3-Hydroxypropylmercapturic acid

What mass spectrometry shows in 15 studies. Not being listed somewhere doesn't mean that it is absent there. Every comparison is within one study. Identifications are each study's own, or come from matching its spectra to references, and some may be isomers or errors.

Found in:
• blood serum (Mus musculus) [4 studies]
• blood plasma (Mus musculus) [3 studies]
• urine (Homo sapiens) [2 studies]
• blood plasma (Homo sapiens) [1 study]
• cecal contents (Mus musculus) [1 study]
• cecal contents (Mus musculus with Clostridioides difficile) [1 study]
• lung (Mus musculus) [1 study]
• feces (Mus musculus) [1 study]
• blood plasma (Mus musculus with Plasmodium chabaudi) [1 study]
• cecum (Mus musculus with Escherichia coli) [1 study]
• cecum (Mus musculus) [1 study]
• stomach contents (Mus musculus) [1 study]
• mid small intestine contents (Mus musculus) [1 study]
• distal small intestine contents (Mus musculus) [1 study]
• hippocampus (Rattus norvegicus) [1 study]
• blood plasma (Rattus norvegicus) [1 study]

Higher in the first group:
• luminal contents of the cecum of C57BL/6 mice | amoxicillin vs vehicle | 18x (n=6)
• luminal contents of the colon of C57BL/6 mice | amoxicillin vs vehicle | 14x (n=5)
• luminal contents of the distal small intestine of C57BL/6 mice | amoxicillin vs vehicle | 4.7x (n=6)
• urine of healthy omnivorous adult women | 4-day vegetarian diet vs habitual omnivorous diet | 1.7x (n=35)

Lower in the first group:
• EDTA blood plasma of 10-month-old male db/db mice vs EDTA blood plasma of 10-month-old male db/m mice | db/db diabetic vs db/m control, both at daytime (ZT5) | 3.3x (n=4)
• EDTA blood plasma of 10-month-old male db/db mice vs EDTA blood plasma of 10-month-old male db/m mice | db/db diabetic vs db/m control, both at night (ZT17) | 3.1x (n=3)
• serum of adult male C57BL/6J mice | antibiotic cocktail vs normal drinking water, both exposed to air | 1.6x (n=7)
• serum of male C57BL/6 STAM-model mice at 7 weeks of age | STZ plus high-fat diet (STAM) vs control at 7 weeks of age | 1.8x (n=5)
• cecal content of cefoperazone-treated adult C57BL/6 mice | 30 h after C. difficile challenge vs before challenge | 2.9x (n=7)